# MSMEG_6747 Oxidoreductase, Mycolicibacterium smegmatis

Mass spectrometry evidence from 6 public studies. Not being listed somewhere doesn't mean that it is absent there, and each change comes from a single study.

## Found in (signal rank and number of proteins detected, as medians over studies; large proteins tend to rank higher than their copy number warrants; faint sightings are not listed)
cultured cells [rank 1200 of 3200 (6 studies, 89 to 2500)]

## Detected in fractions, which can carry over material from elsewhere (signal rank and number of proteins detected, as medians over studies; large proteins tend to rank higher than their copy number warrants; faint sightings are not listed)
cultured cells, ribosomes [rank 200 of 3100 (1 study)]

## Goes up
zinc-limited vs zinc-replete medium [Mycolicibacterium smegmatis mc2155 wild-type cultures]: 79× (n=3)